# Rattus norvegicus Cox18 – Cytochrome c oxidase assembly factor COX18 [D4A568]

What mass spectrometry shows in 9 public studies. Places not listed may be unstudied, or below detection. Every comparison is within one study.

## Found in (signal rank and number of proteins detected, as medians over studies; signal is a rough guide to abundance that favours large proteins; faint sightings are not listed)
  heart: rank 2800 of 5500 (4 studies, 1800 to 3200)
  heart left ventricle: rank 2600 of 3900 (1 study)
  left ventricle: rank 3400 of 5400 (1 study)
  kidney tubules: rank 3900 of 5900 (1 study)
  glomerulus: rank 4300 of 6200 (1 study)

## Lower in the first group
  membrane-enriched fraction of rat L6 myoblast cell line differentiated into myotubes; 7-day myotubes vs undifferentiated myoblasts: 1.3× (n=3)
  neonatal rat ventricular myocytes in culture; Tbx18 transduction vs GFP transduction: 1.3× (n=5)